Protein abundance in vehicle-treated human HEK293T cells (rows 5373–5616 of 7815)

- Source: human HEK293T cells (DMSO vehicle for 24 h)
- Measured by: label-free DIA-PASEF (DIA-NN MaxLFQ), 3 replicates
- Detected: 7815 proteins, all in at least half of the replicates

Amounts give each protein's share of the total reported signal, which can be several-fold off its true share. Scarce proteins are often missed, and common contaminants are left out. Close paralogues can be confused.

- Dual specificity protein kinase CLK3 (CLK3)  17 ppm
- Polycomb group RING finger protein 3 (PCGF3)  17 ppm
- Alpha-1,6-mannosylglycoprotein 6-beta-N-acetylglucosaminyltransferase A (MGAT5)  17 ppm
- NEDD4-binding protein 1 (N4BP1)  17 ppm
- Forkhead box protein P1 (FOXP1)  17 ppm
- Y+L amino acid transporter 2 (SLC7A6)  17 ppm
- E3 ubiquitin-protein ligase RNF10 (RNF10)  17 ppm
- Nonsense-mediated mRNA decay factor SMG9 (SMG9)  17 ppm
- Guanylate cyclase soluble subunit beta-1 (GUCY1B1)  17 ppm
- Coronin-2A (CORO2A)  17 ppm
- Arylsulfatase A (ARSA)  17 ppm
- Kinesin heavy chain isoform 5C (KIF5C)  17 ppm
- Zinc finger Y-chromosomal protein (ZFY/ZFX)  17 ppm
- Cytochrome c oxidase subunit 6C (COX6C)  17 ppm
- Peroxisome assembly protein 26 (PEX26)  17 ppm
- DNA repair and recombination protein RAD54B (RAD54B)  17 ppm
- Beta-mannosidase (MANBA)  17 ppm
- Soluble lamin-associated protein of 75 kDa (FAM169A)  17 ppm
- Programmed cell death protein 7 (PDCD7)  17 ppm
- NADH dehydrogenase [ubiquinone] 1 beta subcomplex subunit 6 (NDUFB6)  17 ppm
- Inositol polyphosphate 5-phosphatase K (INPP5K)  17 ppm
- Suppressor of tumorigenicity 7 protein (ST7)  17 ppm
- F-box/LRR-repeat protein 19 (FBXL19)  17 ppm
- Protein O-mannosyl-transferase 1 (POMT1)  17 ppm
- tRNA methyltransferase 10 homolog A (TRMT10A)  17 ppm
- Sacsin (SACS)  17 ppm
- N-alpha-acetyltransferase 16, NatA auxiliary subunit (NAA16)  16 ppm
- Protein adenylyltransferase SelO, mitochondrial (SELENOO)  16 ppm
- Nocturnin (NOCT)  16 ppm
- Alpha-ketoglutarate-dependent dioxygenase alkB homolog 3 (ALKBH3)  16 ppm
- Transient receptor potential cation channel subfamily M member 4 (TRPM4)  16 ppm
- Dedicator of cytokinesis protein 6 (DOCK6)  16 ppm
- Amyloid beta precursor protein binding family B member 1 (APBB1)  16 ppm
- Transcription factor Dp-1 (TFDP1)  16 ppm
- WD and tetratricopeptide repeats protein 1 (WDTC1)  16 ppm
- ADP-ribosylation factor-related protein 1 (ARFRP1)  16 ppm
- Molybdenum cofactor biosynthesis protein 1 (MOCS1)  16 ppm
- F-box only protein 11 (FBXO11)  16 ppm
- Serine/threonine-protein kinase B-raf (BRAF)  16 ppm
- Serine/threonine-protein kinase D2 (PRKD2)  16 ppm
- Low density lipoprotein receptor adapter protein 1 (LDLRAP1)  16 ppm
- Mitogen-activated protein kinase kinase kinase 21 (MAP3K21)  16 ppm
- C-Maf-inducing protein (CMIP)  16 ppm
- Glutathione peroxidase 1 (GPX1)  16 ppm
- Rho GTPase-activating protein 32 (ARHGAP32)  16 ppm
- Angiomotin-like protein 1 (AMOTL1)  16 ppm
- Coiled-coil domain-containing protein 71 (CCDC71)  16 ppm
- E3 ubiquitin-protein ligase Praja-2 (PJA2)  16 ppm
- Nucleoside diphosphate kinase 6 (NME6)  16 ppm
- Thioredoxin-like protein 4B (TXNL4B)  16 ppm
- Leucine-rich repeat-containing protein 14 (LRRC14)  16 ppm
- Polypyrimidine tract-binding protein 2 (PTBP2)  16 ppm
- Zinc fingers and homeoboxes protein 3 (ZHX3)  16 ppm
- Roquin-1 (RC3H1)  16 ppm
- Actin-related protein 5 (ACTR5)  16 ppm
- CDK2-associated and cullin domain-containing protein 1 (CACUL1)  16 ppm
- BTB/POZ domain-containing protein 1 (BTBD1)  16 ppm
- Zinc finger protein 106 (ZNF106)  16 ppm
- Tumor suppressor candidate 2 (TUSC2)  16 ppm
- Guanine nucleotide exchange factor VAV2 (VAV2)  16 ppm
- E3 ubiquitin-protein ligase DZIP3 (DZIP3)  16 ppm
- Methionine-R-sulfoxide reductase B2, mitochondrial (MSRB2)  16 ppm
- Codanin-1 (CDAN1)  16 ppm
- Transmembrane protein 131 (TMEM131)  16 ppm
- Cytochrome c oxidase assembly protein COX20, mitochondrial (COX20)  16 ppm
- Gamma-secretase subunit APH-1A (APH1A)  16 ppm
- Sodium/hydrogen exchanger 1 (SLC9A1)  16 ppm
- ATP synthase F(0) complex subunit 8 (MT-ATP8)  16 ppm
- Glucocorticoid modulatory element-binding protein 2 (GMEB2)  16 ppm
- Glycoprotein-N-acetylgalactosamine 3-beta-galactosyltransferase 1 (C1GALT1)  16 ppm
- Diacylglycerol kinase eta (DGKH)  16 ppm
- Next to BRCA1 gene 1 protein (NBR1)  16 ppm
- Sodium-coupled neutral amino acid transporter 7 (SLC38A7)  16 ppm
- Baculoviral IAP repeat-containing protein 2 (BIRC2)  16 ppm
- Exostosin-1 (EXT1)  16 ppm
- Phosphorylase b kinase regulatory subunit alpha, skeletal muscle isoform (PHKA1)  16 ppm
- Golgi SNAP receptor complex member 2 (GOSR2)  16 ppm
- Transmembrane protein 94 (TMEM94)  16 ppm
- 52 kDa repressor of the inhibitor of the protein kinase (THAP12)  16 ppm
- Nuclear receptor corepressor 2 (NCOR2)  16 ppm
- Inositol-trisphosphate 3-kinase C (ITPKC)  16 ppm
- Coiled-coil domain-containing protein 144A (CCDC144A)  16 ppm
- Protein Churchill (CHURC1)  16 ppm
- Protein ARK2N (ARK2N)  16 ppm
- Rho family-interacting cell polarization regulator 1 (RIPOR1)  16 ppm
- C-type mannose receptor 2 (MRC2)  16 ppm
- Pre-mRNA-splicing factor CWC25 homolog (CWC25)  16 ppm
- ATP-binding cassette sub-family C member 5 (ABCC5)  16 ppm
- Ribonuclease P protein subunit p20 (POP7)  16 ppm
- Probable methyltransferase-like protein 25 (METTL25)  16 ppm
- CGG triplet repeat-binding protein 1 (CGGBP1)  16 ppm
- DNA helicase MCM9 (MCM9)  16 ppm
- Transcriptional adapter 2-alpha (TADA2A)  16 ppm
- [Pyruvate dehydrogenase [acetyl-transferring]]-phosphatase 2, mitochondrial (PDP2)  16 ppm
- Zinc transporter 6 (SLC30A6)  16 ppm
- Golgi reassembly-stacking protein 2 (GORASP2)  16 ppm
- Ras-related protein Rab-34 (RAB34)  16 ppm
- Bridge-like lipid transfer protein family member 3B (BLTP3B)  16 ppm
- Intraflagellar transport protein 81 homolog (IFT81)  16 ppm
- NHS-like protein 1 (NHSL1)  16 ppm
- Bifunctional peptidase and arginyl-hydroxylase JMJD5 (KDM8)  16 ppm
- Kelch-like protein 12 (KLHL12)  16 ppm
- Kynurenine--oxoglutarate transaminase 1 (KYAT1)  16 ppm
- Actin-binding protein WASF2 (WASF2)  16 ppm
- Exostosin-2 (EXT2)  16 ppm
- Stromal interaction molecule 2 (STIM2)  16 ppm
- Gamma-tubulin complex component 6 (TUBGCP6)  16 ppm
- Sentrin-specific protease 2 (SENP2)  16 ppm
- Ubiquinone biosynthesis O-methyltransferase, mitochondrial (COQ3)  16 ppm
- Bridge-like lipid transfer protein family member 3A (BLTP3A)  16 ppm
- Oxysterol-binding protein-related protein 2 (OSBPL2)  16 ppm
- Coiled-coil domain-containing protein 77 (CCDC77)  16 ppm
- Ras-related protein Rab-28 (RAB28)  16 ppm
- RING finger and CHY zinc finger domain-containing protein 1 (RCHY1)  16 ppm
- Sharpin (SHARPIN)  16 ppm
- Small integral membrane protein 11 (SMIM11)  16 ppm
- DmX-like protein 1 (DMXL1)  16 ppm
- Zinc finger protein 189 (ZNF189)  16 ppm
- Methionine aminopeptidase 1D, mitochondrial (METAP1D)  16 ppm
- Acyl-CoA-binding domain-containing protein 5 (ACBD5)  16 ppm
- Polyamine-transporting ATPase 13A2 (ATP13A2)  16 ppm
- Iron-sulfur cluster transfer protein NUBPL (NUBPL)  16 ppm
- Single-strand DNA endonuclease ASTE1 (ASTE1)  16 ppm
- Signal transducer and activator of transcription 2 (STAT2)  16 ppm
- Putative ribosome-binding factor A, mitochondrial (RBFA)  16 ppm
- Ribosome biogenesis protein NOP53 (NOP53)  16 ppm
- GON-4-like protein (GON4L)  16 ppm
- Kelch-like protein 42 (KLHL42)  16 ppm
- U11/U12 small nuclear ribonucleoprotein 48 kDa protein (SNRNP48)  16 ppm
- Transcription factor BTF3 homolog 4 (BTF3L4)  16 ppm
- LisH domain-containing protein ARMC9 (ARMC9)  16 ppm
- Melatonin-related receptor (GPR50)  16 ppm
- Sodium/myo-inositol cotransporter (SLC5A3)  16 ppm
- Protein spire homolog 1 (SPIRE1)  16 ppm
- Protein Jumonji (JARID2)  16 ppm
- AP-5 complex subunit beta-1 (AP5B1)  16 ppm
- KAT8 regulatory NSL complex subunit 3 (KANSL3)  16 ppm
- Shugoshin 1 (SGO1)  16 ppm
- Band 4.1-like protein 4B (EPB41L4B)  16 ppm
- Protein mono-ADP-ribosyltransferase PARP16 (PARP16)  16 ppm
- ADP-ribosylation factor-binding protein GGA3 (GGA3)  16 ppm
- Procathepsin L (CTSL)  16 ppm
- Zinc transporter 7 (SLC30A7)  15 ppm
- Glycerol-3-phosphate acyltransferase 3 (GPAT3)  15 ppm
- Fasciculation and elongation protein zeta-2 (FEZ2)  15 ppm
- Cytochrome c oxidase assembly factor 1 homolog (COA1)  15 ppm
- Centrosomal protein of 290 kDa (CEP290)  15 ppm
- Zinc finger transcription factor Trps1 (TRPS1)  15 ppm
- Cyclin-dependent kinase 8 (CDK8)  15 ppm
- Kinesin-like protein KIF18B (KIF18B)  15 ppm
- Phosphatidylinositol 4-phosphate 3-kinase C2 domain-containing subunit beta (PIK3C2B)  15 ppm
- Krueppel-like factor 3 (KLF3)  15 ppm
- Long-chain specific acyl-CoA dehydrogenase, mitochondrial (ACADL)  15 ppm
- ORC ubiquitin ligase 1 (OBI1)  15 ppm
- Protein Jade-1 (JADE1)  15 ppm
- Gametogenetin-binding protein 2 (GGNBP2)  15 ppm
- ADP-ribosylation factor-like protein 6-interacting protein 6 (ARL6IP6)  15 ppm
- Chondroitin sulfate proteoglycan 4 (CSPG4)  15 ppm
- tRNA N6-adenosine threonylcarbamoyltransferase, mitochondrial (OSGEPL1)  15 ppm
- BRCA2-interacting transcriptional repressor EMSY (EMSY)  15 ppm
- Discoidin domain-containing receptor 2 (DDR2)  15 ppm
- Ubiquitin carboxyl-terminal hydrolase 33 (USP33)  15 ppm
- TRAF3-interacting protein 1 (TRAF3IP1)  15 ppm
- Zinc finger and BTB domain-containing protein 43 (ZBTB43)  15 ppm
- Transforming acidic coiled-coil-containing protein 1 (TACC1)  15 ppm
- 1-phosphatidylinositol 4,5-bisphosphate phosphodiesterase delta-1 (PLCD1)  15 ppm
- Probable E3 ubiquitin-protein ligase HERC1 (HERC1)  15 ppm
- Separin (ESPL1)  15 ppm
- Ankyrin repeat and MYND domain-containing protein 2 (ANKMY2)  15 ppm
- Centromere protein L (CENPL)  15 ppm
- Protein PRR14L (PRR14L)  15 ppm
- Natural resistance-associated macrophage protein 2 (SLC11A2)  15 ppm
- Aurora kinase A (AURKA)  15 ppm
- Peroxisomal membrane protein PEX16 (PEX16)  15 ppm
- RAB6A-GEF complex partner protein 2 (RGP1)  15 ppm
- Hamartin (TSC1)  15 ppm
- Tectonin beta-propeller repeat-containing protein 2 (TECPR2)  15 ppm
- ER membrane protein complex subunit 10 (EMC10)  15 ppm, detected in 2 of 3
- Collagen alpha-1(XIV) chain (COL14A1)  15 ppm
- MIF4G domain-containing protein (MIF4GD)  15 ppm
- DNA ligase 4 (LIG4)  15 ppm
- Nesprin-1 (SYNE1)  15 ppm
- Son of sevenless homolog 1 (SOS1)  15 ppm
- WD repeat-containing protein 19 (WDR19)  15 ppm
- Disheveled-associated activator of morphogenesis 1 (DAAM1)  15 ppm
- DNA replication factor Cdt1 (CDT1)  15 ppm
- Coiled-coil domain-containing protein 43 (CCDC43)  15 ppm
- Splicing factor Cactin (CACTIN)  15 ppm
- R3H domain-containing protein 1 (R3HDM1)  15 ppm
- Nuclear factor of activated T-cells, cytoplasmic 3 (NFATC3)  15 ppm
- Cell cycle checkpoint control protein RAD9A (RAD9A)  15 ppm
- Protein-associating with the carboxyl-terminal domain of ezrin (SCYL3)  15 ppm
- Prosaposin (PSAP)  15 ppm
- Protein Jade-3 (JADE3)  15 ppm
- Inhibitor of growth protein 3 (ING3)  15 ppm
- Brain mitochondrial carrier protein 1 (SLC25A14)  15 ppm
- Kelch domain-containing protein 2 (KLHDC2)  15 ppm
- Thiol S-methyltransferase TMT1A (TMT1A)  15 ppm
- Kelch domain-containing protein 4 (KLHDC4)  15 ppm
- Rab-3A-interacting protein (RAB3IP)  15 ppm
- Arsenite methyltransferase (AS3MT)  15 ppm
- Type 2 lactosamine alpha-2,3-sialyltransferase (ST3GAL6)  15 ppm
- Proline-rich protein 5 (PRR5)  15 ppm
- Tyrosine-protein phosphatase non-receptor type 9 (PTPN9)  15 ppm
- Protein phosphatase 1 regulatory subunit 12C (PPP1R12C)  15 ppm
- TBC1 domain family member 22B (TBC1D22B)  15 ppm
- Zinc finger FYVE domain-containing protein 21 (ZFYVE21)  15 ppm
- Protein FAM177A1 (FAM177A1)  15 ppm
- Protein phosphatase 1 regulatory subunit 37 (PPP1R37)  15 ppm
- Inositol polyphosphate-5-phosphatase A (INPP5A)  15 ppm
- Ras-specific guanine nucleotide-releasing factor RalGPS2 (RALGPS2)  15 ppm
- Nesprin-3 (SYNE3)  15 ppm
- UPF0415 protein C7orf25 (C7orf25)  15 ppm
- Treslin (TICRR)  15 ppm
- Testis-expressed protein 2 (TEX2)  15 ppm
- SURP and G-patch domain-containing protein 1 (SUGP1)  15 ppm
- FERM domain-containing protein 6 (FRMD6)  15 ppm
- CREB-binding protein (CREBBP)  15 ppm
- Meiosis regulator and mRNA stability factor 1 (MARF1)  15 ppm
- Coiled-coil-helix-coiled-coil-helix domain-containing protein 2 (CHCHD2)  15 ppm
- Glutamyl-tRNA(Gln) amidotransferase subunit C, mitochondrial (GATC)  15 ppm
- Zinc finger FYVE domain-containing protein 9 (ZFYVE9)  15 ppm
- Phytanoyl-CoA dioxygenase, peroxisomal (PHYH)  15 ppm
- FIGNL1-interacting regulator of recombination and mitosis (FIRRM)  15 ppm
- Tetratricopeptide repeat protein 13 (TTC13)  15 ppm
- NADH dehydrogenase (ubiquinone) complex I, assembly factor 6 (NDUFAF6)  15 ppm
- Membrane-associated guanylate kinase, WW and PDZ domain-containing protein 3 (MAGI3)  15 ppm
- DNA-directed RNA polymerase II subunit RPB9 (POLR2I)  15 ppm
- 2-hydroxyacylsphingosine 1-beta-galactosyltransferase (UGT8)  15 ppm
- Rho GTPase-activating protein 8 (ARHGAP8)  15 ppm
- Non-receptor tyrosine-protein kinase TYK2 (TYK2)  15 ppm
- Synaptojanin-1 (SYNJ1)  15 ppm
- WD repeat domain phosphoinositide-interacting protein 2 (WIPI2)  15 ppm
- Bcl-2-like protein 1 (BCL2L1)  15 ppm
- Solute carrier family 53 member 1 (XPR1)  15 ppm
- Protein yippee-like 5 (YPEL5)  15 ppm
- KAT8 regulatory NSL complex subunit 1 (KANSL1)  15 ppm
- Constitutive coactivator of PPAR-gamma-like protein 2 (FAM120C)  15 ppm
- AP-4 complex accessory subunit RUSC1 (RUSC1)  15 ppm
- Interferon regulatory factor 2-binding protein 2 (IRF2BP2)  15 ppm
- tRNA pseudouridine synthase-like 1 (PUSL1)  15 ppm
- SAC3 domain-containing protein 1 (SAC3D1)  15 ppm
- Max-binding protein MNT (MNT)  15 ppm
- Rho-related GTP-binding protein RhoE (RND3)  15 ppm